Title: 2-Keto-gluconic acid

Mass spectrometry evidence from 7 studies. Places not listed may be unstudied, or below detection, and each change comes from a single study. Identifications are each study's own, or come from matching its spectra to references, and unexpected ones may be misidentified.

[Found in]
  cultured cells (Saccharomyces cerevisiae): 2 studies
  blood plasma (Homo sapiens): 1 study
  cerebrospinal fluid (Homo sapiens): 1 study
  brain (Mesocricetus auratus): 1 study
  cecal contents (Mus musculus): 1 study
  stress erythroid progenitors (Mus musculus): 1 study

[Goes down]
  15 h methionine removal vs 0 h (methionine-supplemented), in met6 knockout Saccharomyces cerevisiae CEN.PK cells: 2.4× (n=3)